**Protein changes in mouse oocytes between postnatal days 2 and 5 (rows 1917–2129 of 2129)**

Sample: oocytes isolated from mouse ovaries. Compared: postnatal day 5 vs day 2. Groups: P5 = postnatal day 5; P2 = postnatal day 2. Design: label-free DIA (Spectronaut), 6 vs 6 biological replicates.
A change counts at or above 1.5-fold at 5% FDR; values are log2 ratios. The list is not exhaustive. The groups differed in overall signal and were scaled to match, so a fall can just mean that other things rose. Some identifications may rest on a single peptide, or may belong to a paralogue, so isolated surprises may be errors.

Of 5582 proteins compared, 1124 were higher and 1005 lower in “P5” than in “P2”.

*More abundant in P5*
Hectd3 (E3 ubiquitin-protein ligase HECTD3) [Q3U487]: +0.8, 6/6 agree, q=9e-05; Dusp7 (Dual specificity protein phosphatase 7) [Q91Z46]: +0.8, 6/6 agree, q=0.04; Lsm7 (U6 snRNA-associated Sm-like protein LSm7) [Q9CQQ8]: +0.8, 6/6 agree, q=0.002; Mrps15 (Small ribosomal subunit protein uS15m) [Q9DC71]: +0.8, 6/6 agree, q=0.04; Hspa4 (Heat shock 70 kDa protein 4) [Q3U2G2]: +0.8, 6/6 agree, q=3e-06; Hspbp1 (Hsp70-binding protein 1) [Q99P31]: +0.8, 6/6 agree, q=6e-05; Magt1 (Dolichyl-diphosphooligosaccharide--protein glycosyltransferase subunit MAGT1) [Q9CQY5]: +0.8, 5/6 agree, q=0.008; Ap3b1 (AP-3 complex subunit beta-1) [Q9Z1T1]: +0.8, 6/6 agree, q=4e-05; Ska3 (SKA complex subunit 3) [Q8C263]: +0.8, 5/5 agree, q=0.04; Naa11 (N-alpha-acetyltransferase 11) [Q3UX61]: +0.8, 6/6 agree, q=0.006; Tmsb4x (Thymosin beta-4) [P20065]: +0.8, 6/6 agree, q=0.01; Vti1a (Vesicle transport through interaction with t-SNAREs homolog 1A) [O89116]: +0.8, 6/6 agree, q=0.0009; Lmf2 (Lipase maturation factor 2) [Q8C3X8]: +0.8, 6/6 agree, q=0.05; Mboat7 (Membrane-bound acylglycerophosphatidylinositol O-acyltransferase MBOAT7) [Q8CHK3]: +0.8, 4/5 agree, q=0.05; Tex2 (Testis-expressed protein 2) [Q6ZPJ0]: +0.8, 6/6 agree, q=0.02; Acsl1 (Long-chain-fatty-acid--CoA ligase 1) [P41216]: +0.8, 6/6 agree, q=6e-06; Lsm5 (U6 snRNA-associated Sm-like protein LSm5) [P62322]: +0.8, 6/6 agree, q=0.001; Srsf9 (Serine/arginine-rich splicing factor 9) [Q9D0B0]: +0.8, 6/6 agree, q=1e-05.
Ankrd26 (Ankyrin repeat domain-containing protein 26) [Q811D2]: +0.8, 5/6 agree, q=0.04; R3hdm1 (R3H domain-containing 1) [E9Q9Q2]: +0.8, 6/6 agree, q=0.004; Arhgef16 (Rho guanine nucleotide exchange factor 16) [Q3U5C8]: +0.8, 6/6 agree, q=0.001; Usp30 (Ubiquitin carboxyl-terminal hydrolase 30) [Q3UN04]: +0.8, 6/6 agree, q=0.001; Usp24 (Ubiquitin carboxyl-terminal hydrolase 24) [B1AY13]: +0.8, 6/6 agree, q=0.0006; Xrcc4 (DNA repair protein XRCC4) [Q924T3]: +0.7, 6/6 agree, q=0.03; Tjp2 (Tight junction protein 2) [Q9Z0U1]: +0.7, 6/6 agree, q=0.002; Sypl1 (Synaptophysin-like protein 1) [O09117]: +0.7, 6/6 agree, q=4e-05; Nap1l4 (Nucleosome assembly protein 1-like 4) [Q78ZA7]: +0.7, 6/6 agree, q=0.0001; Eloc (Elongin-C) [P83940]: +0.7, 6/6 agree, q=0.0004; Ubap2 (Ubiquitin-associated protein 2) [Q91VX2]: +0.7, 6/6 agree, q=3e-05; Afdn (Afadin) [Q9QZQ1]: +0.7, 6/6 agree, q=6e-05; Lnpep (Leucyl-cystinyl aminopeptidase) [Q8C129]: +0.7, 6/6 agree, q=0.03; Gpx4 (Phospholipid hydroperoxide glutathione peroxidase GPX4) [O70325]: +0.7, 6/6 agree, q=7e-05; Tpd52 (Tumor protein D52) [Q62393]: +0.7, 6/6 agree, q=4e-05; Sbf1 (Myotubularin-related protein 5) [Q6ZPE2]: +0.7, 6/6 agree, q=0.0008; Decr1 (2,4-dienoyl-CoA reductase [(3E)-enoyl-CoA-producing], mitochondrial) [Q9CQ62]: +0.7, 5/6 agree, q=0.04; Ppp2r1a (Serine/threonine-protein phosphatase 2A 65 kDa regulatory subunit A alpha isoform) [Q76MZ3]: +0.7, 6/6 agree, q=1e-05.
Aars1 (Alanine--tRNA ligase, cytoplasmic) [Q8BGQ7]: +0.7, 6/6 agree, q=3e-05; Tmcc3 (Transmembrane and coiled-coil domain protein 3) [Q8R310]: +0.7, 6/6 agree, q=0.004; Fkbp8 (Peptidyl-prolyl cis-trans isomerase FKBP8) [O35465]: +0.7, 6/6 agree, q=6e-05; Tcea1 (Transcription elongation factor A protein 1) [P10711]: +0.7, 6/6 agree, q=0.0003; Arfip2 (Arfaptin-2) [Q8K221]: +0.7, 6/6 agree, q=0.03; Rfx7 (DNA-binding protein RFX7) [F8VPJ6]: +0.7, 5/5 agree, q=0.0007; Lsm1 (U6 snRNA-associated Sm-like protein LSm1) [Q8VC85]: +0.7, 6/6 agree, q=0.0002; Mto1 (5-taurinomethyluridine-[tRNA] synthase subunit MTO1, mitochondrial) [Q923Z3]: +0.7, 6/6 agree, q=0.001; Mad2l1 (Mitotic spindle assembly checkpoint protein MAD2A) [Q9Z1B5]: +0.7, 6/6 agree, q=0.005; Tom1l1 (TOM1-like protein 1) [Q923U0]: +0.7, 6/6 agree, q=0.03; Mtdh (Protein LYRIC) [Q80WJ7]: +0.7, 6/6 agree, q=0.004; Vapa (Vesicle-associated membrane protein-associated protein A) [Q9WV55]: +0.7, 6/6 agree, q=2e-05; Mob4 (MOB-like protein phocein) [Q6PEB6]: +0.7, 6/6 agree, q=0.0005; Dip2c (Dip2c protein) [B2RQ71]: +0.7, 6/6 agree, q=0.05; Rogdi (Protein rogdi homolog) [Q3TDK6]: +0.7, 6/6 agree, q=0.02; Use1 (Vesicle transport protein USE1) [Q9CQ56]: +0.7, 6/6 agree, q=0.004; Actbl2 (Beta-actin-like protein 2) [Q8BFZ3]: +0.7, 6/6 agree, q=4e-05; Ran (GTP-binding nuclear protein Ran) [P62827]: +0.7, 6/6 agree, q=0.0005.
Angel1 (Protein angel homolog 1) [Q8VCU0]: +0.7, 6/6 agree, q=0.002; Malt1 (Mucosa-associated lymphoid tissue lymphoma translocation protein 1 homolog) [Q2TBA3]: +0.7, 6/6 agree, q=0.005; Crxos (Cone-rod homeobox, opposite strand) [V9GWY4]: +0.7, 3/3 agree, q=0.02; Nfkbib (NF-kappa-B inhibitor beta) [Q60778]: +0.7, 6/6 agree, q=0.002; Gmds (GDP-mannose 4,6 dehydratase) [Q8K0C9]: +0.7, 6/6 agree, q=3e-05; Atpif1 (ATP synthase F1 subunit epsilon) [E9PV44]: +0.7, 6/6 agree, q=0.002; Ehd3 (EH domain-containing protein 3) [Q9QXY6]: +0.7, 5/6 agree, q=0.01; Arcn1 (Coatomer subunit delta) [Q5XJY5]: +0.7, 6/6 agree, q=3e-05; Natd1 (Protein NATD1) [Q9DBW3]: +0.7, 6/6 agree, q=0.004; Hras (GTPase HRas) [Q61411]: +0.7, 6/6 agree, q=0.0005; Rbm12 (RNA-binding protein 12) [Q8R4X3]: +0.7, 6/6 agree, q=0.04; Rhot2 (Mitochondrial Rho GTPase 2) [Q8JZN7]: +0.7, 6/6 agree, q=0.0002; Dnajc13 (DnaJ heat shock protein family (Hsp40) member C13) [G3X922]: +0.7, 6/6 agree, q=0.0004; Ywhaz (14-3-3 protein zeta/delta) [P63101]: +0.7, 6/6 agree, q=5e-05; Map2k4 (Dual specificity mitogen-activated protein kinase kinase 4) [P47809]: +0.7, 6/6 agree, q=0.0006; Ap3d1 (AP-3 complex subunit delta-1) [O54774]: +0.7, 6/6 agree, q=0.0005; Snx11 (Sorting nexin-11) [Q91WL6]: +0.7, 6/6 agree, q=0.004; Usp10 (Ubiquitin carboxyl-terminal hydrolase 10) [P52479]: +0.7, 6/6 agree, q=0.001.
Sec63 (Translocation protein SEC63 homolog) [Q8VHE0]: +0.7, 6/6 agree, q=0.003; Anxa7 (Annexin A7) [Q07076]: +0.7, 6/6 agree, q=0.0001; Igf2bp3 (Insulin-like growth factor 2 mRNA-binding protein 3) [Q9CPN8]: +0.7, 6/6 agree, q=0.0001; Bcar1 (Breast cancer anti-estrogen resistance protein 1) [Q61140]: +0.7, 6/6 agree, q=0.01; Lrpap1 (Alpha-2-macroglobulin receptor-associated protein) [P55302]: +0.7, 6/6 agree, q=0.0003; Tdrd3 (Tudor domain-containing protein 3) [Q91W18]: +0.7, 6/6 agree, q=0.0004; Rad23b (UV excision repair protein RAD23 homolog B) [P54728]: +0.7, 6/6 agree, q=0.0003; Pja1 (E3 ubiquitin-protein ligase Praja-1) [O55176]: +0.7, 6/6 agree, q=0.002; Ccdc97 (Coiled-coil domain-containing protein 97) [Q9DBT3]: +0.7, 6/6 agree, q=0.005; Ncaph (Condensin complex subunit 2) [Q8C156]: +0.7, 6/6 agree, q=0.01; Trappc4 (Trafficking protein particle complex subunit 4) [Q9ES56]: +0.7, 6/6 agree, q=0.04; Thoc2 (THO complex subunit 2) [B1AZI6]: +0.7, 6/6 agree, q=0.04; Rnh1 (Ribonuclease inhibitor) [Q91VI7]: +0.7, 6/6 agree, q=0.0004; Nobox (Homeobox protein NOBOX) [Q8VIH1]: +0.7, 6/6 agree, q=0.0002; Macf1 (Microtubule-actin cross-linking factor 1) [F7ACR9]: +0.7, 6/6 agree, q=0.0003; Prune1 (Exopolyphosphatase PRUNE1) [Q8BIW1]: +0.7, 6/6 agree, q=3e-05; Nln (Neurolysin, mitochondrial) [Q91YP2]: +0.7, 6/6 agree, q=0.001; Ap1m2 (AP-1 complex subunit mu-2) [Q9WVP1]: +0.7, 6/6 agree, q=0.0003.
Copb1 (Coatomer subunit beta) [Q9JIF7]: +0.7, 6/6 agree, q=2e-05; Clpb (Mitochondrial disaggregase) [Q60649]: +0.7, 6/6 agree, q=8e-06; Actg1 (Actin, cytoplasmic 2) [P63260]: +0.7, 6/6 agree, q=0.007; Pttg1ip (Pituitary tumor-transforming gene 1 protein-interacting protein) [Q8R143]: +0.7, 5/5 agree, q=0.03; Spin4 (Spindlin-4) [Q8K1L2]: +0.7, 4/4 agree, q=0.03; Smg7 (Nonsense-mediated mRNA decay factor SMG7) [Q5RJH6]: +0.7, 6/6 agree, q=0.03; Endog (Endonuclease G, mitochondrial) [O08600]: +0.7, 5/6 agree, q=0.007; Ttc4 (Tetratricopeptide repeat protein 4) [Q8R3H9]: +0.7, 5/6 agree, q=0.02; Smc4 (Structural maintenance of chromosomes protein 4) [Q8CG47]: +0.7, 6/6 agree, q=0.0005; Clptm1 (Putative lipid scramblase CLPTM1) [Q8VBZ3]: +0.7, 6/6 agree, q=4e-05; Nub1 (NEDD8 ultimate buster 1) [P54729]: +0.7, 6/6 agree, q=0.0005; Stt3b (Dolichyl-diphosphooligosaccharide--protein glycotransferase) [A0A0R4J0D3]: +0.7, 6/6 agree, q=0.0001; Slc12a2 (Solute carrier family 12 member 2) [E9QM38]: +0.7, 6/6 agree, q=0.0002; Ap3s1 (AP-3 complex subunit sigma-1) [Q9DCR2]: +0.7, 6/6 agree, q=6e-05; Fsd1l (FSD1-like protein) [Q8BYN5]: +0.7, 6/6 agree, q=0.04; Tmsb10 (Thymosin beta-10) [Q6ZWY8]: +0.7, 6/6 agree, q=0.006; Inpp5k (Inositol polyphosphate 5-phosphatase K) [Q8C5L6]: +0.7, 6/6 agree, q=0.002; Fam177a1 (Protein FAM177A1) [Q8BR63]: +0.7, 6/6 agree, q=0.03.
Oga (Protein O-GlcNAcase) [Q9EQQ9]: +0.7, 6/6 agree, q=0.0002; Usp34 (Ubiquitin carboxyl-terminal hydrolase 34) [Q6ZQ93]: +0.7, 6/6 agree, q=0.002; Ppip5k2 (Inositol hexakisphosphate and diphosphoinositol-pentakisphosphate kinase 2) [Q6ZQB6]: +0.7, 6/6 agree, q=0.0003; Rab11b (Ras-related protein Rab-11B) [P46638]: +0.7, 6/6 agree, q=0.0001; Gm20498 (Cytochrome c oxidase assembly protein COX16 homolog, mitochondrial) [E9PVN6]: +0.7, 6/6 agree, q=0.0003; Hook1 (Protein Hook homolog 1) [Q8BIL5]: +0.7, 6/6 agree, q=0.009; Pak1 (Non-specific serine/threonine protein kinase) [G5E884]: +0.7, 6/6 agree, q=0.001; Ythdf3 (YTH domain-containing family protein 3) [Q8BYK6]: +0.6, 6/6 agree, q=0.001; Rrbp1 (Ribosome-binding protein 1) [Q99PL5]: +0.6, 6/6 agree, q=0.0002; Spart (Spartin) [Q8R1X6]: +0.6, 6/6 agree, q=0.01; Hsd17b10 (17beta-hydroxysteroid dehydrogenase type 10/short chain L-3-hydroxyacyl-CoA dehydrogenase) [Q99N15]: +0.6, 6/6 agree, q=2e-05; Usp16 (Ubiquitin carboxyl-terminal hydrolase 16) [Q99LG0]: +0.6, 6/6 agree, q=0.001; Pdpk1 (3-phosphoinositide-dependent protein kinase 1) [Q9Z2A0]: +0.6, 6/6 agree, q=0.0006; Lsm2 (U6 snRNA-associated Sm-like protein LSm2) [O35900]: +0.6, 6/6 agree, q=0.0004; Abhd11 (sn-1-specific diacylglycerol lipase ABHD11) [Q8K4F5]: +0.6, 6/6 agree, q=0.003; Gcdh (Glutaryl-CoA dehydrogenase, mitochondrial) [Q60759]: +0.6, 6/6 agree, q=0.0002; Usp9x (Ubiquitinyl hydrolase 1) [Q4FE56]: +0.6, 6/6 agree, q=5e-05; Ddx3x (ATP-dependent RNA helicase DDX3X) [Q62167]: +0.6, 6/6 agree, q=5e-05.
Dhx29 (ATP-dependent RNA helicase DHX29) [Q6PGC1]: +0.6, 6/6 agree, q=0.0003; Ube2c (Ubiquitin-conjugating enzyme E2 C) [Q9D1C1]: +0.6, 6/6 agree, q=0.0002; Fbxl4 (F-box/LRR-repeat protein 4) [Q8BH70]: +0.6, 6/6 agree, q=0.006; Sts (Steryl-sulfatase) [P50427]: +0.6, 6/6 agree, q=0.05; Cope (Coatomer subunit epsilon) [O89079]: +0.6, 6/6 agree, q=0.0002; Arl6ip1 (ADP-ribosylation factor-like protein 6-interacting protein 1) [Q9JKW0]: +0.6, 6/6 agree, q=0.001; Pnpo (Pyridoxine-5'-phosphate oxidase) [Q91XF0]: +0.6, 6/6 agree, q=0.0005; Pkm (Pyruvate kinase PKM) [P52480]: +0.6, 6/6 agree, q=0.0001; Golph3 (Golgi phosphoprotein 3) [Q9CRA5]: +0.6, 6/6 agree, q=0.0003; Cops7a (COP9 signalosome complex subunit 7a) [Q9CZ04]: +0.6, 6/6 agree, q=0.0003; Clic4 (Chloride intracellular channel protein 4) [Q9QYB1]: +0.6, 6/6 agree, q=0.002; Carnmt1 (Carnosine N-methyltransferase) [Q80UY1]: +0.6, 6/6 agree, q=6e-05; Ipo9 (Importin-9) [Q91YE6]: +0.6, 6/6 agree, q=0.003; Gmps (GMP synthase [glutamine-hydrolyzing]) [Q3THK7]: +0.6, 6/6 agree, q=4e-05; Actb (Actin, cytoplasmic 1) [P60710]: +0.6, 6/6 agree, q=0.0001; Lrch4 (Leucine-rich repeat and calponin homology domain-containing protein 4) [Q921G6]: +0.6, 6/6 agree, q=0.0009; Copb2 (Coatomer subunit beta') [O55029]: +0.6, 6/6 agree, q=0.0001; Tm9sf2 (Transmembrane 9 superfamily member 2) [P58021]: +0.6, 6/6 agree, q=0.0002.
Micu1 (Calcium uptake protein 1, mitochondrial) [Q8VCX5]: +0.6, 6/6 agree, q=0.0001; Dnm1l (Dynamin-1-like protein) [Q8K1M6]: +0.6, 6/6 agree, q=8e-05; Ect2 (Protein ECT2) [Q07139]: +0.6, 6/6 agree, q=0.02; Txndc12 (Thioredoxin domain-containing protein 12) [Q9CQU0]: +0.6, 6/6 agree, q=0.0009; Elavl2 (ELAV-like protein) [B1AXZ4]: +0.6, 6/6 agree, q=0.003; Copa (Coatomer subunit alpha) [Q8CIE6]: +0.6, 6/6 agree, q=9e-05; Nrbp1 (Nuclear receptor-binding protein) [Q99J45]: +0.6, 6/6 agree, q=0.001; Ncln (BOS complex subunit NCLN) [Q8VCM8]: +0.6, 6/6 agree, q=8e-05; Nufip2 (FMR1-interacting protein NUFIP2) [Q5F2E7]: +0.6, 6/6 agree, q=0.02; Eral1 (GTPase Era, mitochondrial) [Q9CZU4]: +0.6, 5/6 agree, q=0.02; Ptpn11 (Tyrosine-protein phosphatase non-receptor type 11) [P35235]: +0.6, 6/6 agree, q=0.0002; Fbp2 (Fructose-1,6-bisphosphatase isozyme 2) [P70695]: +0.6, 6/6 agree, q=0.02; Mtmr9 (Myotubularin-related protein 9) [Q9Z2D0]: +0.6, 6/6 agree, q=0.001; Vamp7 (Vesicle-associated membrane protein 7) [P70280]: +0.6, 6/6 agree, q=0.003; Chdh (Choline dehydrogenase, mitochondrial) [Q8BJ64]: +0.6, 6/6 agree, q=2e-05; Rbm44 (RNA-binding protein 44) [Q3V089]: +0.6, 6/6 agree, q=0.008; Cdk5 (Cyclin-dependent kinase 5) [P49615]: +0.6, 6/6 agree, q=0.0004; Gatd3 (Glutamine amidotransferase-like class 1 domain-containing protein 3, mitochondrial) [Q9D172]: +0.6, 6/6 agree, q=0.0007.
Pih1d1 (PIH1 domain-containing protein 1) [Q9CQJ2]: +0.6, 6/6 agree, q=0.001; Rab18 (Ras-related protein Rab-18) [P35293]: +0.6, 6/6 agree, q=0.001; Eps15l1 (Epidermal growth factor receptor substrate 15-like 1) [Q60902]: +0.6, 6/6 agree, q=0.001; Wipi2 (WD repeat domain phosphoinositide-interacting protein 2) [Q80W47]: +0.6, 6/6 agree, q=0.003; Cpd (Carboxypeptidase D) [O89001]: +0.6, 6/6 agree, q=0.02; Ctps2 (CTP synthase 2) [P70303]: +0.6, 6/6 agree, q=0.008; Rap1gds1 (Rap1 GTPase-GDP dissociation stimulator 1) [E9Q912]: +0.6, 6/6 agree, q=0.001.

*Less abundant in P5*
Rbfox2 (RNA binding protein fox-1 homolog 2) [Q8BP71]: -0.6, 6/6 agree, q=0.01; Prkacb (cAMP-dependent protein kinase catalytic subunit beta) [P68181]: -0.6, 6/6 agree, q=0.001; Ublcp1 (Ubiquitin-like domain-containing CTD phosphatase 1) [Q8BGR9]: -0.6, 6/6 agree, q=0.0002; Cpsf7 (Cleavage and polyadenylation specificity factor subunit 7) [Q8BTV2]: -0.6, 6/6 agree, q=0.04; Piwil2 (Piwi-like protein 2) [Q8CDG1]: -0.6, 6/6 agree, q=7e-05; Ptbp1 (Polypyrimidine tract-binding protein 1) [P17225]: -0.6, 6/6 agree, q=0.01; Prpf8 (Pre-mRNA-processing-splicing factor 8) [Q99PV0]: -0.6, 6/6 agree, q=9e-05; Dpp9 (Dipeptidyl peptidase 9) [Q8BVG4]: -0.6, 6/6 agree, q=0.04; Pa2g4 (Proliferation-associated protein 2G4) [P50580]: -0.6, 6/6 agree, q=9e-05; Galk1 (Galactokinase) [Q9R0N0]: -0.6, 6/6 agree, q=0.0002; Trmt6 (tRNA (adenine(58)-N(1))-methyltransferase non-catalytic subunit TRM6) [Q8CE96]: -0.6, 6/6 agree, q=0.05; Psmd7 (26S proteasome non-ATPase regulatory subunit 7) [P26516]: -0.6, 6/6 agree, q=0.002; Heatr1 (HEAT repeat-containing protein 1) [G3X9B1]: -0.6, 6/6 agree, q=0.03.
Tomm40 (Mitochondrial import receptor subunit TOM40 homolog) [Q9QYA2]: -0.6, 6/6 agree, q=0.0003; Srp54 (Signal recognition particle subunit SRP54) [P14576]: -0.6, 6/6 agree, q=0.0006; Agl (Glycogen debranching enzyme) [F8VPN4]: -0.6, 6/6 agree, q=0.001; Tmem11 (Transmembrane protein 11, mitochondrial) [Q8BK08]: -0.6, 6/6 agree, q=0.002; Srrt (Serrate RNA effector molecule homolog) [Q99MR6]: -0.6, 6/6 agree, q=0.0002; Naa35 (N-alpha-acetyltransferase 35, NatC auxiliary subunit) [Q6PHQ8]: -0.6, 6/6 agree, q=0.0002; Scaper (S phase cyclin A-associated protein in the ER) [B2RXS3]: -0.6, 6/6 agree, q=0.03; Ptma (Prothymosin alpha) [P26350]: -0.6, 6/6 agree, q=0.0002; Mcm7 (DNA replication licensing factor MCM7) [Q61881]: -0.6, 6/6 agree, q=0.004; Hnrnpk (Heterogeneous nuclear ribonucleoprotein K) [B2M1R6]: -0.6, 6/6 agree, q=4e-05; Ctr9 (RNA polymerase-associated protein CTR9 homolog) [Q62018]: -0.6, 5/6 agree, q=0.03; Csnk2a1 (Casein kinase II subunit alpha) [Q60737]: -0.6, 6/6 agree, q=9e-05; Ube4a (Ubiquitin conjugation factor E4 A) [E9Q735]: -0.6, 6/6 agree, q=0.001.
Mtarc2 (Mitochondrial amidoxime reducing component 2) [Q922Q1]: -0.6, 6/6 agree, q=0.0009; Ppp1cb (Serine/threonine-protein phosphatase PP1-beta catalytic subunit) [P62141]: -0.6, 6/6 agree, q=0.005; Ppp4r2 (Serine/threonine-protein phosphatase 4 regulatory subunit 2) [Q0VGB7]: -0.6, 6/6 agree, q=0.0002; Ddx39b (Spliceosome RNA helicase Ddx39b) [Q9Z1N5]: -0.6, 6/6 agree, q=0.0002; Zc3h11a (Zinc finger CCCH domain-containing protein 11A) [Q6NZF1]: -0.6, 6/6 agree, q=0.003; Isca1 (Iron-sulfur cluster assembly 1 homolog, mitochondrial) [Q9D924]: -0.6, 6/6 agree, q=0.009; Gpaa1 (GPI-anchor transamidase component GPAA1) [Q9WTK3]: -0.6, 5/6 agree, q=0.03; Tomm22 (Mitochondrial import receptor subunit TOM22 homolog) [Q9CPQ3]: -0.6, 6/6 agree, q=0.002; Nle1 (Notchless protein homolog 1) [Q8VEJ4]: -0.6, 6/6 agree, q=0.02; Atox1 (Copper transport protein ATOX1) [O08997]: -0.6, 6/6 agree, q=0.0008; Ppp2r2a (Serine/threonine-protein phosphatase 2A 55 kDa regulatory subunit B alpha isoform) [Q6P1F6]: -0.6, 6/6 agree, q=0.001; Mpc1 (Mitochondrial pyruvate carrier 1) [P63030]: -0.6, 6/6 agree, q=0.002; Srp14 (Signal recognition particle 14 kDa protein) [P16254]: -0.6, 6/6 agree, q=0.006.
Hs1bp3 (HCLS1-binding protein 3) [Q3TC93]: -0.6, 6/6 agree, q=0.0004; Lhx8 (LIM/homeobox protein Lhx8) [H3BJ54]: -0.6, 6/6 agree, q=0.004; Sap18 (Histone deacetylase complex subunit SAP18) [E9Q317]: -0.6, 6/6 agree, q=0.008; Npc1 (NPC intracellular cholesterol transporter 1) [O35604]: -0.6, 6/6 agree, q=0.03; U2af2 (Splicing factor U2AF 65 kDa subunit) [P26369]: -0.6, 6/6 agree, q=0.0002.